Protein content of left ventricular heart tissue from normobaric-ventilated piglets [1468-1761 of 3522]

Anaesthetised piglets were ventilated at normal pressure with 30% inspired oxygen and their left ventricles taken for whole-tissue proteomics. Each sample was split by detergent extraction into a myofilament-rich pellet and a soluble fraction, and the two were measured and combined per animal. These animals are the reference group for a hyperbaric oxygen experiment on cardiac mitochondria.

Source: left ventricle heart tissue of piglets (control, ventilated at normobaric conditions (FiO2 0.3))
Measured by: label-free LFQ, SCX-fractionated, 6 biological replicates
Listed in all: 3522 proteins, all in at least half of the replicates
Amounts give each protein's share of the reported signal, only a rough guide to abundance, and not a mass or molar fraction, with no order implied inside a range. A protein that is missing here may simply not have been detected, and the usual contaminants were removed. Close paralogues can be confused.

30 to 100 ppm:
gene	protein
A0A286ZKD8	deleted
A0A286ZT07	deleted
A0A287A0F5	deleted
A0A287A947	deleted
A0A287AAB5	deleted
A0A287AIQ8	deleted
A0A287AK91	deleted
A0A287B0P0	deleted
A0A287BN06	Pregnancy zone protein
A0A287BRA3	deleted
A0A287BRV0	deleted
A0A480EA26	Myopalladin isoform a
A0A5G2QB91	deleted
A0A5G2QN35	UEV domain-containing protein
A0A5G2QU64	deleted
A0A5G2R857	deleted
AARS1	Alanine--tRNA ligase (EC 6.1.1.7)
ABCC1	ATP binding cassette subfamily C member 1
ACP6	Acid phosphatase 6, lysophosphatidic
ACYP1	Acylphosphatase-1
ADCY3	Adenylate cyclase type 3 (EC 4.6.1.1)
ADD1	Adducin 1
ADI1	Acireductone dioxygenase
AIMP2	Aminoacyl tRNA synthase complex-interacting multifunctional protein 2 (Multisynthase complex auxiliary component p38) (Protein JTV-1)
AKT1S1	AKT1 substrate 1
AP2A1	AP-2 complex subunit alpha
APEH	Acylamino-acid-releasing enzyme
APEX1	DNA-(apurinic or apyrimidinic site) endonuclease (EC 3.1.-.-)
API5	Apoptosis inhibitor 5
APPL1	Adaptor protein, phosphotyrosine interacting with PH domain and leucine zipper 1
ARHGAP1	Rho GTPase activating protein 1
ARHGAP23	Rho GTPase activating protein 23
ARL1	ADP ribosylation factor like GTPase 1 (ADP-ribosylation factor-like protein 1) (ADP-ribosylation factor-like protein 1 isoform 1)
ARPC3	Actin-related protein 2/3 complex subunit 3
ATAD3A	ATPase family AAA domain containing 3A
ATG3	Ubiquitin-like-conjugating enzyme ATG3 (Autophagy-related protein 3)
ATP2B4	Calcium-transporting ATPase (EC 7.2.2.10)
ATP6V1H	V-type proton ATPase subunit H
ATPAF1	ATP synthase mitochondrial F1 complex assembly factor 1
BCKDHB	Branched chain keto acid dehydrogenase E1 subunit beta
BLMH	Bleomycin hydrolase (EC 3.4.22.40)
BPNT1	3'(2'), 5'-bisphosphate nucleotidase 1
BTF3	Transcription factor BTF3
BTF3L4	Transcription factor BTF3
CAPZA1	F-actin-capping protein subunit alpha
CAV2	Caveolin-2
CBX1	Chromobox 1
CCDC141	Coiled-coil domain containing 141
CCDC180	Coiled-coil domain containing 180
CCZ1	Vacuolar fusion protein CCZ1 homolog
CD14	Monocyte differentiation antigen CD14 (Myeloid cell-specific leucine-rich glycoprotein)
cd74	CD74 antigen (CD74 molecule, major histocompatibility complex, class II invariant chain)
CES1	Carboxylic ester hydrolase (EC 3.1.1.-)
CHGB	Secretogranin-1
CHP1	Calcineurin like EF-hand protein 1
CIRBP	Cold-inducible RNA-binding protein (Glycine-rich RNA-binding protein CIRP)
CLPB	Caseinolytic mitochondrial matrix peptidase chaperone subunit B
CLTA	Clathrin light chain
CLYBL	Citramalyl-CoA lyase (Citramalyl-CoA lyase, mitochondrial isoform X1)
COA6	Cytochrome c oxidase assembly factor 6
COG5	Conserved oligomeric Golgi complex subunit 5
CPPED1	Calcineurin like phosphoesterase domain containing 1
CRK	CRK proto-oncogene, adaptor protein
CRYBG3	Crystallin beta-gamma domain containing 3 (Very large A-kinase anchor protein)
CTSZ	cathepsin X (EC 3.4.18.1)
CUnH14orf180	Chromosome Un C14orf180 homolog
CYGB	Cytoglobin
CZIB	CXXC motif containing zinc binding protein
DAD1	Dolichyl-diphosphooligosaccharide--protein glycosyltransferase subunit DAD1
DAZAP1	DAZ associated protein 1
DCAKD	Dephospho-CoA kinase domain containing
DCTN3	Dynactin subunit 3
DDO	D-aspartate oxidase
DHX30	RNA helicase (EC 3.6.4.13)
DNPH1	2'-deoxynucleoside 5'-phosphate N-hydrolase 1 (EC 3.2.2.-) (c-Myc-responsive protein RCL)
DSC2	Desmocollin 2
DYSF	Dysferlin
EEF1AKMT1	EEF1A lysine methyltransferase 1 (EC 2.1.1.-) (N(6)-adenine-specific DNA methyltransferase 2) (Protein-lysine N-methyltransferase N6AMT2)
EFTUD2	116 kDa U5 small nuclear ribonucleoprotein component (U5 snRNP-specific protein, 116 kDa)
EIF2S1	Eukaryotic translation initiation factor 2 subunit 1 (Eukaryotic translation initiation factor 2 subunit alpha)
EIF3A	Eukaryotic translation initiation factor 3 subunit A (eIF3a) (Eukaryotic translation initiation factor 3 subunit 10) (eIF-3-theta)
EIF3B	Eukaryotic translation initiation factor 3 subunit B (eIF3b) (Eukaryotic translation initiation factor 3 subunit 9) (eIF-3-eta)
EIF3H	Eukaryotic translation initiation factor 3 subunit H (eIF3h) (Eukaryotic translation initiation factor 3 subunit 3) (eIF-3 gamma) (eIF3 p40 subunit)
EIF3I	Eukaryotic translation initiation factor 3 subunit I
EIF4EBP2	Eukaryotic translation initiation factor 4E binding protein 2
ELAVL1	ELAV-like protein
EMILIN2	Elastin microfibril interfacer 2
EML2	EMAP like 2
EPB41L2	Band 4.1-like protein 2 isoform a (Erythrocyte membrane protein band 4.1 like 2)
ESYT1	Extended synaptotagmin 1
ESYT2	Extended synaptotagmin 2
F1RKE8	deleted
F1RXW0	deleted
F1RZ82	deleted
F1SCC7	Serpin domain-containing protein
F1SDV5	deleted
F1SQ52	deleted
F1SR21	deleted
F1SVB0	Macrophage-capping protein isoform 1
FAAH	Fatty-acid amide hydrolase 1
FADD	FAS-associated death domain protein (FAS-associating death domain-containing protein)
FAM98A	Family with sequence similarity 98 member A
FDX2	Ferredoxin 2 (Ferredoxin-2, mitochondrial)
FHOD3	Formin homology 2 domain containing 3
FITM1	Fat storage-inducing transmembrane protein 1
FN3K	protein-ribulosamine 3-kinase (EC 2.7.1.172)
FN3KRP	protein-ribulosamine 3-kinase (EC 2.7.1.172)
FXN	Frataxin, mitochondrial (EC 1.16.3.1)
FXR1	FMR1 autosomal homolog 1
GALM	Galactose mutarotase
GBF1	Golgi brefeldin A resistant guanine nucleotide exchange factor 1
GFER	Sulfhydryl oxidase (EC 1.8.3.2)
GLB1	Beta-galactosidase (EC 3.2.1.23)
GORASP2	Golgi reassembly stacking protein 2
GPHN	Gephyrin
GPX5	Epididymal secretory glutathione peroxidase
GSK3B	[tau protein] kinase (EC 2.7.11.26)
GTPBP3	GTP binding protein 3, mitochondrial (tRNA modification GTPase GTPBP3, mitochondrial isoform V) (tRNA modification GTPase GTPBP3, mitochondrial isoform X1)
HCCS	Holocytochrome c-type synthase (EC 4.4.1.17)
HDGFL3	HDGF like 3
HEATR1	HEAT repeat-containing protein 1
HNRNPA1	Heterogeneous nuclear ribonucleoprotein A1 (Heteroous nuclear ribonucleoprotein A1)
HNRNPDL	Heterogeneous nuclear ribonucleoprotein D-like isoform a (Heteroous nuclear ribonucleoprotein D like)
HS1BP3	HCLS1 binding protein 3
I3LJP6	deleted
I3LSY9	deleted
IDE	Insulin degrading enzyme
IMPDH2	Inosine-5'-monophosphate dehydrogenase (IMP dehydrogenase) (IMPD) (IMPDH) (EC 1.1.1.205)
ITGAV	Integrin subunit alpha V
JPH2	Junctophilin-2
KARS1	Lysine--tRNA ligase (EC 6.1.1.6) (Lysyl-tRNA synthetase)
KNG1	Kininogen 1
KPNA3	Importin subunit alpha
LAMTOR1	Ragulator complex protein LAMTOR1 (Late endosomal/lysosomal adaptor and MAPK and MTOR activator 1)
LANCL2	LanC like 2
LASP1	LIM and SH3 domain protein 1
LCMT1	Leucine carboxyl methyltransferase 1 (EC 2.1.1.233)
LIMS1	LIM and senescent cell antigen-like-containing domain protein
LOC110261685	Chromobox 3 (Chromobox protein homolog 3)
LPL	Lipoprotein lipase
LRRC47	Leucine rich repeat containing 47 (Leucine-rich repeat-containing protein 47)
LRRFIP2	LRR binding FLII interacting protein 2
LSM3	U6 snRNA-associated Sm-like protein LSm3
LTBP2	Latent transforming growth factor beta binding protein 2
LYPLA2	palmitoyl-protein hydrolase (EC 3.1.2.22)
LYRM1	LYR motif containing 1
LYRM7	Complex III assembly factor LYRM7 (LYR motif-containing protein 7)
MAIP1	Matrix AAA peptidase interacting protein 1
MAOB	Amine oxidase [flavin-containing] B
MAPK12	Mitogen-activated protein kinase (EC 2.7.11.24)
MAPRE1	Microtubule associated protein RP/EB family member 1
MCAM	Melanoma cell adhesion molecule
ME2	Malic enzyme
METAP1D	Methionine aminopeptidase (EC 3.4.11.18)
MGLL	Monoglyceride lipase
MGST1	Microsomal glutathione S-transferase 1
MIGA2	Mitoguardin 2
MLYCD	Malonyl-CoA decarboxylase
MMAA	Metabolism of cobalamin associated A (Methylmalonic aciduria type A protein, mitochondrial) (Methylmalonic aciduria type A protein, mitochondrial isoform X1)
MRI1	Methylthioribose-1-phosphate isomerase
MRPL22	Large ribosomal subunit protein uL22m (39S ribosomal protein L22, mitochondrial)
MRPL37	39S ribosomal protein L37, mitochondrial (39S ribosomal protein L37, mitochondrial isoform 2) (Mitochondrial ribosomal protein L37)
MRPL50	Large ribosomal subunit protein mL50 (39S ribosomal protein L50, mitochondrial)
MRPS27	Mitochondrial ribosomal protein S27
MRPS31	Small ribosomal subunit protein mS31 (28S ribosomal protein S31, mitochondrial)
MYG1	MYG1 exonuclease
MYH8	Myosin heavy chain 8
MYL9	Myosin regulatory light polypeptide 9
NASP	Nuclear autoantigenic sperm protein
NCAM1	Neural cell adhesion molecule 1
NDUFAF5	NADH:ubiquinone oxidoreductase complex assembly factor 5
NEDD8	NEDD8 (Neddylin) (Ubiquitin-like protein Nedd8)
NFKB1	Nuclear factor NF-kappa-B p105 subunit (Nuclear factor of kappa light polypeptide gene enhancer in B-cells 1)
NLRX1	NLR family member X1 (NLR family member X1 isoform X1)
NMT1	Glycylpeptide N-tetradecanoyltransferase (EC 2.3.1.97)
NSF	Vesicle-fusing ATPase (EC 3.6.4.6)
NUCKS1	Nuclear casein kinase and cyclin dependent kinase substrate 1
NUMA1	Nuclear mitotic apparatus protein 1
NUP155	Nucleoporin 155
OTUB1	Ubiquitin thioesterase (EC 3.4.19.12)
PABPC4	Polyadenylate-binding protein (PABP)
PACSIN2	Protein kinase C and casein kinase substrate in neurons 2 (Protein kinase C and casein kinase substrate in neurons protein 2 isoform A)
PAFAH1B3	Platelet activating factor acetylhydrolase 1b catalytic subunit 3
PAIP1	Poly(A) binding protein interacting protein 1
PAK2	non-specific serine/threonine protein kinase (EC 2.7.11.1)
PARVB	Parvin beta
PBLD	Phenazine biosynthesis like protein domain containing
PCK2	phosphoenolpyruvate carboxykinase (GTP) (EC 4.1.1.32)
PDCL3	Phosducin like 3
PDE3A	Phosphodiesterase (EC 3.1.4.-)
PDIA2	protein disulfide-isomerase (EC 5.3.4.1)
PDK1	Protein-serine/threonine kinase (EC 2.7.11.-)
PDK2	Protein-serine/threonine kinase (EC 2.7.11.-)
PECAM1	Platelet endothelial cell adhesion molecule
PFDN1	Prefoldin subunit 1
PGM2	Phosphoglucomutase 2
PGM3	Phosphoacetylglucosamine mutase
PGRMC2	Progesterone receptor membrane component 2
PICALM	Phosphatidylinositol binding clathrin assembly protein
PIN1	Peptidyl-prolyl cis-trans isomerase (EC 5.2.1.8)
PITPNB	Phosphatidylinositol transfer protein beta
PKIA	cAMP-dependent protein kinase inhibitor alpha
PMPCB	Peptidase, mitochondrial processing subunit beta
POLDIP2	DNA polymerase delta interacting protein 2 (Polymerase delta-interacting protein 2 isoform 1)
POMK	Protein O-mannose kinase (EC 2.7.1.183) (Protein kinase-like protein SgK196) (Sugen kinase 196)
PPP1R13L	Protein phosphatase 1 regulatory subunit 13 like
PRKAA2	5'-AMP-activated protein kinase catalytic subunit alpha-2
PRKACB	cAMP-dependent protein kinase (EC 2.7.11.11)
PRKDC	DNA-dependent protein kinase catalytic subunit (EC 2.7.11.1)
PRKRA	Protein activator of interferon induced protein kinase EIF2AK2
PRRC2C	Proline rich coiled-coil 2C
PSIP1	PC4 and SFRS1 interacting protein 1
PSMD9	26S proteasome non-ATPase regulatory subunit 9 (26S proteasome regulatory subunit p27)
PTGES3L	Prostaglandin E synthase 3 like
PTPA	Serine/threonine-protein phosphatase 2A activator (EC 5.2.1.8) (Phosphotyrosyl phosphatase activator)
PTRH2	aminoacyl-tRNA hydrolase (EC 3.1.1.29)
PUDP	Pseudouridine-5'-phosphatase isoform b
PURA	Purine rich element binding protein A
PXN	Paxillin
PYROXD2	Pyridine nucleotide-disulphide oxidoreductase domain 2
QKI	KH domain-containing RNA-binding protein QKI
RAB12	RAB12, member RAS onco family
RDH14	Retinol dehydrogenase 14
RHOT1	Ras homolog family member T1
RIGI	Antiviral innate immune response receptor RIG-I
RPIA	Ribose-5-phosphate isomerase
RPL10	Large ribosomal subunit protein uL16
RPL11	Large ribosomal subunit protein uL5
RPL18A	Large ribosomal subunit protein eL20 (60S ribosomal protein L18a)
RPL26	Ribosomal protein L26
RPS6KA3	non-specific serine/threonine protein kinase (EC 2.7.11.1)
RSC1A1	Regulatory solute carrier protein family 1 member 1
RTN4IP1	Reticulon 4 interacting protein 1 (Reticulon-4-interacting protein 1, mitochondrial isoform 1)
RUVBL1	RuvB-like helicase (EC 3.6.4.12)
RUVBL2	RuvB-like helicase (EC 3.6.4.12)
SARS1	serine--tRNA ligase (EC 6.1.1.11) (Seryl-tRNA synthetase) (Seryl-tRNA(Ser/Sec) synthetase)
SCFD1	Sec1 family domain containing 1
SCRN3	Secernin 3
SEC24B	Protein transport protein Sec24B isoform b (SEC24 homolog B, COPII coat complex component)
SEPTIN8	Septin
SEPTIN9	Septin 9
SERPINF1	Pigment epithelium-derived factor (Pigment epithelium-derived factor isoform 1) (Pigment epithelium-derived factor isoform X1) (Serpin family F member 1)
SERPING1	Serpin family G member 1
SFXN4	Sideroflexin 4
SGCD	Sarcoglycan delta
SLC25A5	ADP/ATP translocase (ADP,ATP carrier protein)
SLC27A1	Fatty acid transport protein 1a (Long-chain fatty acid transport protein 1) (Solute carrier family 27 (Fatty acid transporter), member 1)
SLC2A4	Solute carrier family 2, facilitated glucose transporter member 4
SNAP23	Synaptosomal-associated protein
SNTB2	Syntrophin beta 2
SNX27	Sorting nexin 27
SPAG9	Sperm associated antigen 9
SPARC	SPARC
SPON1	Spondin-1 (F-spondin)
STARD7	StAR related lipid transfer domain containing 7 (StAR-related lipid transfer protein 7, mitochondrial)
STAT5B/STAT5A	Signal transducer and activator of transcription 5B
SUN1	Sad1 and UNC84 domain containing 1
SUN2	Sad1 and UNC84 domain containing 2
SURF4	Surfeit locus protein 4
SYNGR2	Synaptogyrin
TAP1	ABC-type antigen peptide transporter (EC 7.4.2.14)
TBCB	Cytoskeleton-associated protein 1 (Tubulin folding cofactor B)
TBRG4	FAST kinase domain-containing protein 4
TIMM21	Mitochondrial import inner membrane translocase subunit Tim21
TMED9	Transmembrane p24 trafficking protein 9
TMEM143	Transmembrane protein 143
TOM1L2	TOM1-like protein 2 isoform 3 (Target of myb1 like 2 membrane trafficking protein)
TOMM20	Translocase of outer mitochondrial membrane 20
TOMM40	Translocase of outer mitochondrial membrane 40
TOR1AIP1	Torsin 1A interacting protein 1
TP53BP1	Tumor protein p53 binding protein 1
TPD52L2	TPD52 like 2
TPP2	Tripeptidyl-peptidase 2 (EC 3.4.14.10)
TPPP	Tubulin polymerization promoting protein
TPPP3	Tubulin polymerization promoting protein family member 3
TRAPPC3	Trafficking protein particle complex subunit
TRIP10	Cdc42-interacting protein 4 isoform 1 (Thyroid hormone receptor interactor 10)
TRMT112	Multifunctional methyltransferase subunit TRM112-like protein (tRNA methyltransferase 112 homolog)
TRNT1	tRNA nucleotidyl transferase 1
TTLL12	Tubulin tyrosine ligase like 12
TXNDC5	Thioredoxin domain containing 5
TXNL1	Thioredoxin like 1
U2AF1	Splicing factor U2AF 35 kDa subunit
UBA2	THIF-type NAD/FAD binding fold domain-containing protein
UBE2K	E2 ubiquitin-conjugating enzyme (EC 2.3.2.23)
UCHL1	Ubiquitin carboxyl-terminal hydrolase isozyme L1
UMPS	Uridine 5'-monophosphate synthase (EC 2.4.2.10) (EC 4.1.1.23)
USP14	Ubiquitin carboxyl-terminal hydrolase (EC 3.4.19.12)
USP28	Ubiquitin specific peptidase 28
VKORC1	vitamin-K-epoxide reductase (warfarin-sensitive) (EC 1.17.4.4)
VPS4A	vesicle-fusing ATPase (EC 3.6.4.6)
VTA1	Vesicle trafficking 1
VWA8	von Willebrand factor A domain containing 8
XPO1	Exportin 1